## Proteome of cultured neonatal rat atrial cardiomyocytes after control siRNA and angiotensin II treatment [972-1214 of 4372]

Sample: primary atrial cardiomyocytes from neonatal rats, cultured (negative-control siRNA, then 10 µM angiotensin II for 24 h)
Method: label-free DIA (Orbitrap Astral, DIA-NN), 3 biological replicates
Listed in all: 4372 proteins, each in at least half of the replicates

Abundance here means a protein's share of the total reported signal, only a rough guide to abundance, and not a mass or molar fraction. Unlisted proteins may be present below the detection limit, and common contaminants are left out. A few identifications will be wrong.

| rank | gene | name | share (ppm) |
| --- | --- | --- | --- |
| 972 | Prkaca | cAMP-dependent protein kinase catalytic subunit alpha | 140 |
| 973 | Mta2 | Metastasis associated 1 family, member 2 | 140 |
| 974 | Col4a2 | Collagen type IV alpha 2 chain | 140 |
| 975 | HA12_RAT | RT1 class I histocompatibility antigen, AA alpha chain | 140 |
| 976 | Auh | Methylglutaconyl-CoA hydratase, mitochondrial | 140 |
| 977 | Ank3 | Ankyrin-3 | 140 |
| 978 | Rab14 | Ras-related protein Rab-14 | 140 |
| 979 | Sgcg | Gamma-sarcoglycan | 140 |
| 980 | Ilf2 | Interleukin enhancer-binding factor 2 | 140 |
| 981 | Anp32a | Acidic leucine-rich nuclear phosphoprotein 32 family member A | 140 |
| 982 | Arf2 | ADP-ribosylation factor 2 | 140 |
| 983 | Tfam | Transcription factor A, mitochondrial | 140 |
| 984 | Paics | Bifunctional phosphoribosylaminoimidazole carboxylase/phosphoribosylaminoimidazole succinocarboxamide synthetase | 140 |
| 985 | Srsf11 | Serine and arginine rich splicing factor 11 | 140 |
| 986 | Tm9sf3 | Transmembrane 9 superfamily member | 140 |
| 987 | Ddx1 | ATP-dependent RNA helicase DDX1 | 140 |
| 988 | Ahcy | Adenosylhomocysteinase | 140 |
| 989 | Ap2a2 | AP-2 complex subunit alpha-2 | 140 |
| 990 | Hccs | Holocytochrome c-type synthase | 140 |
| 991 | Aimp1 | Aminoacyl tRNA synthetase complex-interacting multifunctional protein 1 | 140 |
| 992 | Sub1 | Activated RNA polymerase II transcriptional coactivator p15 | 140 |
| 993 | Lnpep | Leucyl-cystinyl aminopeptidase | 140 |
| 994 | Atp6v1a | V-type proton ATPase catalytic subunit A | 140 |
| 995 | Lsm7 | LSM7 homolog, U6 small nuclear RNA and mRNA degradation associated | 140 |
| 996 | Pdlim3 | PDZ and LIM domain protein 3 | 140 |
| 997 | Dazap1 | Cold inducible RNA binding protein | 140 |
| 998 | Hdlbp | Vigilin | 140 |
| 999 | Srsf10 | Serine and arginine rich splicing factor 10 | 140 |
| 1000 | Aprt | Adenine phosphoribosyltransferase | 140 |
| 1001 | Cstf2 | Cleavage stimulation factor subunit 2 | 130 |
| 1002 | Gpnmb | Transmembrane glycoprotein NMB | 130 |
| 1003 | Nenf | Neudesin | 130 |
| 1004 | Osbpl8 | Oxysterol-binding protein | 130 |
| 1005 | Tmx4 | Thioredoxin-related transmembrane protein 4 | 130 |
| 1006 | Son | SON DNA and RNA binding protein | 130 |
| 1007 | Mtch1 | Mitochondrial carrier 1 | 130 |
| 1008 | Eloc | Elongin-C | 130 |
| 1009 | Tmem43 | Transmembrane protein 43 | 130 |
| 1010 | Txnrd2 | Thioredoxin reductase 2, mitochondrial | 130 |
| 1011 | Mbnl1 | Muscleblind-like protein 1 | 130 |
| 1012 | Dynll1 | Dynein light chain 1, cytoplasmic | 130 |
| 1013 | Fkbp15 | peptidylprolyl isomerase | 130 |
| 1014 | Atp6v1f | V-type proton ATPase subunit F | 130 |
| 1015 | Naxe | NAD(P)H-hydrate epimerase | 130 |
| 1016 | Ryr2 | Ryanodine receptor 2 | 130 |
| 1017 | Epb41l3 | Erythrocyte membrane protein band 4.1-like 3 | 130 |
| 1018 | Mrpl38 | Large ribosomal subunit protein mL38 | 130 |
| 1019 | Nqo1 | NAD(P)H dehydrogenase [quinone] 1 | 130 |
| 1020 | Gda | Guanine deaminase | 130 |
| 1021 | Hmga1 | High mobility group protein HMG-I/HMG-Y | 130 |
| 1022 | Ndufb8 | NADH dehydrogenase [ubiquinone] 1 beta subcomplex subunit 8, mitochondrial | 130 |
| 1023 | Lyn | Tyrosine-protein kinase Lyn | 130 |
| 1024 | Tmem11 | Transmembrane protein 11, mitochondrial | 130 |
| 1025 | Atp1b3 | Sodium/potassium-transporting ATPase subunit beta-3 | 130 |
| 1026 | Iars2 | isoleucine--tRNA ligase | 130 |
| 1027 | Vwa8 | von Willebrand factor A domain containing 8 | 130 |
| 1028 | Sf3a1 | Splicing factor 3A subunit 1 | 130 |
| 1029 | Cavin4 | Caveolae-associated protein 4 | 130 |
| 1030 | Pakap | A-kinase anchoring protein 2 | 130 |
| 1031 | Fech | Ferrochelatase | 130 |
| 1032 | Dsg2 | Desmoglein 2 | 130 |
| 1033 | Nudt21 | Cleavage and polyadenylation specificity factor subunit 5 | 130 |
| 1034 | Gm2a | Ganglioside GM2 activator | 130 |
| 1035 | Itga7 | Integrin alpha-7 | 130 |
| 1036 | Crtap | Cartilage associated protein | 130 |
| 1037 | Dnajc3 | DnaJ homolog subfamily C member 3 | 130 |
| 1038 | Mrps9 | Mitochondrial ribosomal protein S9 | 130 |
| 1039 | Fam210a | Protein FAM210A | 130 |
| 1040 | Fdx1 | Adrenodoxin, mitochondrial | 130 |
| 1041 | Mrps16 | Small ribosomal subunit protein bS16m | 130 |
| 1042 | Prnp | Major prion protein | 130 |
| 1043 | Mt-co1 | Cytochrome c oxidase subunit 1 | 130 |
| 1044 | Cd9 | CD9 antigen | 130 |
| 1045 | Psmb1 | Proteasome subunit beta type-1 | 130 |
| 1046 | Epdr1 | Mammalian ependymin-related protein 1 | 130 |
| 1047 | Sf3b6 | Splicing factor 3B, subunit 6 | 130 |
| 1048 | Cpt1a | Carnitine O-palmitoyltransferase 1, liver isoform | 130 |
| 1049 | Mrpl41 | Large ribosomal subunit protein mL41 | 130 |
| 1050 | Ywhab | 14-3-3 protein beta/alpha | 130 |
| 1051 | Lrrfip1 | LRR binding FLII interacting protein 1 | 130 |
| 1052 | Cdc42 | Cell division control protein 42 homolog | 130 |
| 1053 | Tomm70 | Mitochondrial import receptor subunit TOM70 | 130 |
| 1054 | Smarcc2 | SWI/SNF related, matrix associated, actin dependent regulator of chromatin, subfamily c, member 2 | 130 |
| 1055 | Lpp | Lipoma-preferred partner homolog | 130 |
| 1056 | Atpaf2 | ATP synthase mitochondrial F1 complex assembly factor 2 | 130 |
| 1057 | Ncstn | Nicastrin | 130 |
| 1058 | Fhl1 | Four and a half LIM domains protein 1 | 130 |
| 1059 | Lmod2 | Leiomodin-2 | 130 |
| 1060 | Clint1 | Clathrin interactor 1 | 130 |
| 1061 | Plod2 | Procollagen-lysine,2-oxoglutarate 5-dioxygenase 2 | 130 |
| 1062 | Tpt1 | Translationally-controlled tumor protein | 130 |
| 1063 | Prrx1 | Paired mesoderm homeobox protein 1 | 130 |
| 1064 | Mrps24 | Mitochondrial ribosomal protein S24 | 130 |
| 1065 | P33monox | Putative monooxygenase p33MONOX | 130 |
| 1066 | B2m | Beta-2-microglobulin | 130 |
| 1067 | Sgcd | Sarcoglycan, delta | 130 |
| 1068 | Get3 | ATPase Get3 | 130 |
| 1069 | Cox7a2l | Cytochrome c oxidase subunit 7A2-like, mitochondrial | 130 |
| 1070 | Pafah1b2 | Platelet-activating factor acetylhydrolase IB subunit alpha2 | 130 |
| 1071 | Fubp1 | Far upstream element-binding protein 1 | 130 |
| 1072 | Psmc6 | Proteasome 26S subunit, ATPase 6 | 130 |
| 1073 | Lsm3 | U6 snRNA-associated Sm-like protein LSm3 | 130 |
| 1074 | Pa2g4 | Proliferation-associated protein 2G4 | 130 |
| 1075 | Plin3 | Perilipin | 130 |
| 1076 | Cenpv | Centromere protein V | 120 |
| 1077 | Ptgis | Prostacyclin synthase | 120 |
| 1078 | Ghitm | Growth hormone-inducible transmembrane protein | 120 |
| 1079 | Dctn2 | Dynactin subunit 2 | 120 |
| 1080 | Arhgap1 | Rho GTPase activating protein 1 | 120 |
| 1081 | Plxnb2 | Plexin B2 | 120 |
| 1082 | Cavin3 | Caveolae-associated protein 3 | 120 |
| 1083 | Ociad1 | OCIA domain-containing protein 1 | 120 |
| 1084 | Rbm8a | RNA-binding protein 8A | 120 |
| 1085 | Tmed4 | Transmembrane p24 trafficking protein 4 | 120 |
| 1086 | Strbp | Spermatid perinuclear RNA-binding protein | 120 |
| 1087 | Tfrc | Transferrin receptor protein 1 | 120 |
| 1088 | Pld3 | 5'-3' exonuclease PLD3 | 120 |
| 1089 | Eif6 | Eukaryotic translation initiation factor 6 | 120 |
| 1090 | Nedd8 | Ubiquitin-like protein NEDD8 | 120 |
| 1091 | Npm3 | Nucleophosmin/nucleoplasmin, 3 | 120 |
| 1092 | Acaa1a | 3-ketoacyl-CoA thiolase A, peroxisomal | 120 |
| 1093 | Ssbp1 | Single-stranded DNA-binding protein, mitochondrial | 120 |
| 1094 | Ktn1 | Kinectin 1 | 120 |
| 1095 | Gna11 | Guanine nucleotide-binding protein subunit alpha-11 | 120 |
| 1096 | Eftud2 | 116 kDa U5 small nuclear ribonucleoprotein component | 120 |
| 1097 | Eif2s3 | Eukaryotic translation initiation factor 2 subunit 3, X-linked | 120 |
| 1098 | Palld | Palladin | 120 |
| 1099 | Tmem256 | Transmembrane protein 256 | 120 |
| 1100 | Dhx30 | ATP-dependent RNA helicase DHX30 | 120 |
| 1101 | Synm | Synemin | 120 |
| 1102 | Tmed7 | Transmembrane emp24 domain-containing protein 7 | 120 |
| 1103 | Tmco1 | Calcium load-activated calcium channel | 120 |
| 1104 | Ptges2 | Prostaglandin E synthase 2 | 120 |
| 1105 | Mrpl21 | Large ribosomal subunit protein bL21m | 120 |
| 1106 | Stx12 | Syntaxin-12 | 120 |
| 1107 | Dnajc11 | DnaJ (Hsp40) homolog, subfamily C, member 11 | 120 |
| 1108 | Ubap2l | Ubiquitin associated protein 2-like | 120 |
| 1109 | Eea1 | Early endosome antigen 1 | 120 |
| 1110 | Ctsl | Procathepsin L | 120 |
| 1111 | Wbp11 | WW domain-binding protein 11 | 120 |
| 1112 | Fth1 | Ferritin heavy chain | 120 |
| 1113 | Hspg2 | Heparan sulfate proteoglycan 2 | 120 |
| 1114 | Ndufv3 | NADH:ubiquinone oxidoreductase subunit V3 | 120 |
| 1115 | Coq5 | 2-methoxy-6-polyprenyl-1,4-benzoquinol methylase, mitochondrial | 120 |
| 1116 | Sf3b3 | Splicing factor 3b, subunit 3 | 120 |
| 1117 | Mccc1 | Methylcrotonoyl-CoA carboxylase subunit alpha, mitochondrial | 120 |
| 1118 | Eif3a | Eukaryotic translation initiation factor 3 subunit A | 120 |
| 1119 | Mccc2 | Methylcrotonoyl-CoA carboxylase beta chain, mitochondrial | 120 |
| 1120 | Arpc2 | Actin-related protein 2/3 complex subunit 2 | 120 |
| 1121 | Fxn | Frataxin, mitochondrial | 120 |
| 1122 | Psmd2 | 26S proteasome non-ATPase regulatory subunit 2 | 120 |
| 1123 | Copa | Coatomer subunit alpha | 120 |
| 1124 | Dcakd | Dephospho-CoA kinase domain-containing protein | 120 |
| 1125 | Lpcat3 | Lysophospholipid acyltransferase 5 | 120 |
| 1126 | Enah | ENAH, actin regulator | 120 |
| 1127 | Psmb7 | Proteasome subunit beta type-7 | 120 |
| 1128 | Mrpl40 | Large ribosomal subunit protein mL40 | 120 |
| 1129 | Asah1 | Acid ceramidase | 120 |
| 1130 | Dars2 | Aspartate--tRNA ligase, mitochondrial | 120 |
| 1131 | Bgn | Biglycan | 120 |
| 1132 | Rpl10 | Large ribosomal subunit protein uL16 | 120 |
| 1133 | Dnaja2 | DnaJ homolog subfamily A member 2 | 120 |
| 1134 | Ndrg2 | Protein NDRG2 | 120 |
| 1135 | Mtfr1l | Mitochondrial fission regulator 1-like | 120 |
| 1136 | Cbx3 | Chromobox 3 | 120 |
| 1137 | Psmd7 | Proteasome 26S subunit, non-ATPase 7 | 120 |
| 1138 | Lamc1 | Laminin subunit gamma 1 | 120 |
| 1139 | Nit2 | Omega-amidase NIT2 | 120 |
| 1140 | Spcs2 | Signal peptidase complex subunit 2 | 120 |
| 1141 | Mrpl45 | Large ribosomal subunit protein mL45 | 120 |
| 1142 | Carhsp1 | Calcium-regulated heat stable protein 1 | 120 |
| 1143 | Mt-nd5 | NADH-ubiquinone oxidoreductase chain 5 | 120 |
| 1144 | Apobec2 | Apolipoprotein B mRNA editing enzyme catalytic subunit 2 | 120 |
| 1145 | Mrpl4 | Large ribosomal subunit protein uL4m | 120 |
| 1146 | Lsm8 | U6 snRNA-associated Sm-like protein LSm8 | 120 |
| 1147 | Gnas | Guanine nucleotide-binding protein G(s) subunit alpha isoforms short | 120 |
| 1148 | Dctn1 | Dynactin subunit 1 | 120 |
| 1149 | Ubtf | Nucleolar transcription factor 1 | 120 |
| 1150 | Nup98 | Nuclear pore complex protein Nup98-Nup96 | 120 |
| 1151 | Colgalt1 | procollagen galactosyltransferase | 120 |
| 1152 | Eif3f | Eukaryotic translation initiation factor 3 subunit F | 120 |
| 1153 | Pdpr | Pyruvate dehydrogenase phosphatase regulatory subunit | 110 |
| 1154 | Aldh9a1 | 4-trimethylaminobutyraldehyde dehydrogenase | 110 |
| 1155 | Arpc5 | Actin-related protein 2/3 complex subunit 5 | 110 |
| 1156 | Emc8 | ER membrane protein complex subunit 8 | 110 |
| 1157 | Akap12 | A-kinase anchor protein 12 | 110 |
| 1158 | Popdc1 | Popeye domain-containing protein 1 | 110 |
| 1159 | Nt5e | 5'-nucleotidase | 110 |
| 1160 | Fkbp7 | peptidylprolyl isomerase | 110 |
| 1161 | Ahnak2 | AHNAK nucleoprotein | 110 |
| 1162 | Lgals3 | Galectin-3 | 110 |
| 1163 | Snrnp200 | U5 small nuclear ribonucleoprotein 200 kDa helicase | 110 |
| 1164 | Lama5 | Laminin subunit alpha 5 | 110 |
| 1165 | Atp6v1b2 | V-type proton ATPase subunit B, brain isoform | 110 |
| 1166 | Srp68 | Signal recognition particle subunit SRP68 | 110 |
| 1167 | Ddah1 | N(G),N(G)-dimethylarginine dimethylaminohydrolase 1 | 110 |
| 1168 | Trmt10c | tRNA methyltransferase 10 homolog C | 110 |
| 1169 | Scamp1 | Secretory carrier-associated membrane protein 1 | 110 |
| 1170 | Pspc1 | Paraspeckle component 1 | 110 |
| 1171 | Atic | Bifunctional purine biosynthesis protein ATIC | 110 |
| 1172 | Svil | Supervillin | 110 |
| 1173 | Dkc1 | H/ACA ribonucleoprotein complex subunit DKC1 | 110 |
| 1174 | Ptk7 | Protein tyrosine kinase 7 | 110 |
| 1175 | Aldh5a1 | Succinate-semialdehyde dehydrogenase, mitochondrial | 110 |
| 1176 | Nop58 | Nucleolar protein 58 | 110 |
| 1177 | Dysf | Dysferlin | 110 |
| 1178 | Prps1 | Ribose-phosphate pyrophosphokinase 1 | 110 |
| 1179 | Art4 | NAD(P)(+)--arginine ADP-ribosyltransferase | 110 |
| 1180 | Nsfl1c | NSFL1 cofactor p47 | 110 |
| 1181 | Myh14 | Myosin heavy chain 14 | 110 |
| 1182 | Rps15 | Small ribosomal subunit protein uS19 | 110 |
| 1183 | Ap2a1 | AP-2 complex subunit alpha | 110 |
| 1184 | Ankrd1 | Ankyrin repeat domain-containing protein 1 | 110 |
| 1185 | Rab18 | Ras-related protein Rab-18 | 110 |
| 1186 | Dap3 | Small ribosomal subunit protein mS29 | 110 |
| 1187 | Stt3b | dolichyl-diphosphooligosaccharide--protein glycotransferase | 110 |
| 1188 | Picalm | Phosphatidylinositol-binding clathrin assembly protein | 110 |
| 1189 | Psma3 | Proteasome subunit alpha type-3 | 110 |
| 1190 | Pnn | Pinin | 110 |
| 1191 | Fis1 | Mitochondrial fission 1 protein | 110 |
| 1192 | Sltm | SAFB-like, transcription modulator | 110 |
| 1193 | Sgcb | Beta-sarcoglycan | 110 |
| 1194 | Gpi | Glucose-6-phosphate isomerase | 110 |
| 1195 | Eif2s2 | Eukaryotic translation initiation factor 2 subunit 2 | 110 |
| 1196 | Ranbp2 | RAN binding protein 2 | 110 |
| 1197 | Fscn1 | Fascin | 110 |
| 1198 | Tapbp | TAP binding protein | 110 |
| 1199 | Caprin1 | Caprin-1 | 110 |
| 1200 | Ubcl1 | Similar to polyubiquitin | 110 |
| 1201 | Nipsnap1 | Nipsnap homolog 1 | 110 |
| 1202 | Parp4 | Poly (ADP-ribose) polymerase family, member 4 | 110 |
| 1203 | Ckmt2 | Creatine kinase S-type, mitochondrial | 110 |
| 1204 | Sccpdh | Saccharopine dehydrogenase-like oxidoreductase | 110 |
| 1205 | Thoc6 | THO complex subunit 6 homolog | 110 |
| 1206 | Pdcd10 | Programmed cell death protein 10 | 110 |
| 1207 | Pgam5 | Serine/threonine-protein phosphatase PGAM5, mitochondrial | 110 |
| 1208 | Mrpl22 | Large ribosomal subunit protein uL22m | 110 |
| 1209 | Zyx | Zyxin | 110 |
| 1210 | Clybl | Citramalyl-CoA lyase, mitochondrial | 110 |
| 1211 | Hax1 | HCLS1-associated protein X-1 | 110 |
| 1212 | Uba1 | Ubiquitin-like modifier-activating enzyme 1 | 110 |
| 1213 | Sh3bgr | SH3 domain binding glutamate-rich protein | 110 |
| 1214 | Lamtor3 | Ragulator complex protein LAMTOR3 | 110 |